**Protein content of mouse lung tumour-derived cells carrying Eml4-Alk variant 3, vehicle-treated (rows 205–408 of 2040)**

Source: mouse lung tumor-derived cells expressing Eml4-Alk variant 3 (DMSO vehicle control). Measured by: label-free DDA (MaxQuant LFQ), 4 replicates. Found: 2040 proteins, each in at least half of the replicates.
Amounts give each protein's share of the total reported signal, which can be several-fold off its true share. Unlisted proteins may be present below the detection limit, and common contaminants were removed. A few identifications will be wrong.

Rank,Gene name,Share (%)
205,Gpi,0.076
206,Ywhab,0.076
207,Rps24,0.075
208,Serbp1,0.075
209,Vars1,0.074
210,Serpinh1,0.074
211,Psmd2,0.074
212,Hspe1,0.073
213,Rpl31,0.073
214,Paics,0.073
215,Ckap4,0.073
216,Rpl27a,0.073
217,Pgd,0.072
218,Rpl35,0.072
219,Rpl24,0.072
220,Aco2,0.072
221,Rpl12,0.072
222,Kars1,0.072
223,Nes,0.071
224,Pdia4,0.07
225,Ptbp1,0.07
226,G3bp1,0.07
227,Ugdh,0.07
228,Prdx2,0.069
229,Ywhah,0.069
230,Ssb,0.068
231,Rpl26,0.067
232,Rpl28,0.066
233,Top2a,0.066
234,Cdc37,0.065
235,Tufm,0.065
236,Rtn4,0.065
237,Rpl17,0.064
238,Glud1,0.064
239,Septin7,0.064
240,Septin2,0.064
241,Matr3,0.064
242,Ddb1,0.064
243,Pebp1,0.064
244,Rars1,0.063
245,Cdk1,0.063
246,Rpl18a,0.063
247,Hnrnph1,0.063
248,Rbbp7,0.062
249,H1-1,0.062
250,Fscn1,0.062
251,Fkbp4,0.062
252,Hnrnpd,0.062
253,Ywhag,0.062
254,Psmd3,0.062
255,Ddx39b,0.061
256,Dhx15,0.06
257,Smap,0.06
258,Slc25a3,0.059
259,Psma1,0.059
260,Clic1,0.059
261,Hsph1,0.059
262,Atp2a2,0.059
263,Raly,0.059
264,Rab1a,0.058
265,Ppid,0.058
266,Slc25a5,0.058
267,Gsn,0.057
268,Nop56,0.057
269,Tfrc,0.057
270,Srsf6,0.056
271,Eif3e,0.056
272,Eif2s3x,0.056
273,Lgals3,0.056
274,Vdac2,0.056
275,Acly,0.055
276,Caprin1,0.055
277,Rac1/Rac2,0.054
278,Tmpo,0.054
279,Ruvbl2,0.054
280,Rpl21,0.053
281,Psmc2,0.052
282,Rbm3,0.052
283,Taldo1,0.052
284,Syncrip,0.052
285,Csde1,0.052
286,Eif5b,0.052
287,Kpna2,0.051
288,Phb2,0.051
289,Rpl22,0.05
290,Rpl13a,0.05
291,Aars1,0.05
292,Mthfd1,0.05
293,Hyou1,0.05
294,Nudc,0.05
295,Septin11,0.05
296,Pcbp1,0.049
297,Ptms,0.049
298,Psmd13,0.049
299,Akr1b1,0.049
300,Srsf7,0.048
301,Lars1,0.048
302,Rsl1d1,0.048
303,Myef2,0.048
304,Rpn1,0.048
305,Fbl,0.048
306,Tars1,0.047
307,Lap3,0.047
308,Shmt2,0.047
309,Pdcd6ip,0.047
310,Dars1,0.047
311,Eif5a,0.047
312,Prmt1,0.047
313,Eftud2,0.047
314,Txn,0.046
315,Psma7,0.046
316,Pdia6,0.046
317,Dnmt1,0.046
318,Tjp2,0.045
319,Pabpc4,0.045
320,Rab11b/Rab11a,0.045
321,Rpl23,0.045
322,Calu,0.045
323,Khsrp,0.045
324,Rcc2,0.045
325,Got2,0.044
326,Myl6,0.044
327,Rps25,0.044
328,Esd,0.044
329,Eif4a3,0.044
330,Eif3i,0.044
331,Top1,0.044
332,Gmps,0.044
333,Rbmxl1,0.044
334,Niban2,0.043
335,Lmo7,0.043
336,Copa,0.043
337,Gstp1,0.043
338,Nap1l1,0.043
339,Prpf8,0.043
340,Rpl35a,0.043
341,Gspt1/Gspt2,0.042
342,Psma5,0.042
343,Nap1l4,0.042
344,Ctnnd1,0.042
345,Ctnna1,0.042
346,Eif3d,0.042
347,Prpf19,0.042
348,Tpr,0.042
349,Eif3h,0.042
350,Gart,0.042
351,Nop2,0.041
352,Rps27,0.041
353,Vdac1,0.041
354,Arpc4,0.041
355,Abce1,0.041
356,Cfdp1,0.041
357,Rps19,0.041
358,Mcm3,0.041
359,Tardbp,0.041
360,Prdx4,0.041
361,Smarca5,0.041
362,Racgap1,0.04
363,Mrto4,0.04
364,Eif2s1,0.04
365,Map4,0.04
366,Usp14,0.04
367,Rpl9,0.04
368,Rps12,0.04
369,Mcm2,0.039
370,Nop58,0.039
371,Snrnp70,0.039
372,Casp3,0.039
373,Smc4,0.039
374,Psmd11,0.039
375,Prdx6,0.039
376,Mcm7,0.039
377,Akr1b8,0.039
378,Psmc1,0.039
379,Phb1,0.039
380,G6pdx,0.039
381,Psmd1,0.039
382,Ehd1,0.038
383,Strap,0.038
384,Ruvbl1,0.038
385,Pdlim5,0.038
386,Arf1/Arf3,0.038
387,Elavl1,0.038
388,Sf3b1,0.038
389,Anxa4,0.038
390,Arcn1,0.038
391,Tubb6,0.038
392,Pcna,0.038
393,Capn2,0.038
394,Upf1,0.038
395,Gars1,0.038
396,Por,0.037
397,S100a6,0.037
398,Sf3b2,0.037
399,Cherp,0.037
400,Eif3l,0.037
401,Psma3,0.037
402,Thrap3,0.037
403,Mtap,0.037
404,Hsd17b12,0.037
405,Mdh1,0.037
406,Txnl1,0.036
407,Cald1,0.036
408,Capzb,0.036